**T-complex protein 1 subunit gamma (Os06g0538000), Oryza sativa**

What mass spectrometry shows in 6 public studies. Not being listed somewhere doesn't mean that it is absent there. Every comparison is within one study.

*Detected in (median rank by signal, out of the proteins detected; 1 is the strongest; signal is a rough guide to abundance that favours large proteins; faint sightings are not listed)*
seedling | rank 280 of 4200 (1 study)
leaf | rank 460 of 7700 (4 studies, 410 to 3700)
shoot (Oryza sativa with Rhizoctonia solani) | rank 440 of 4300 (1 study)
shoot | rank 450 of 4300 (1 study)
seed | rank 610 of 6000 (1 study)

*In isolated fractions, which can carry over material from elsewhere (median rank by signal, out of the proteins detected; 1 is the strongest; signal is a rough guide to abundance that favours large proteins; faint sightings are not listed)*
shoot, extracellular vesicles | rank 440 of 3900 (1 study)
shoot, extracellular vesicles (Oryza sativa with Rhizoctonia solani) | rank 420 of 3300 (1 study)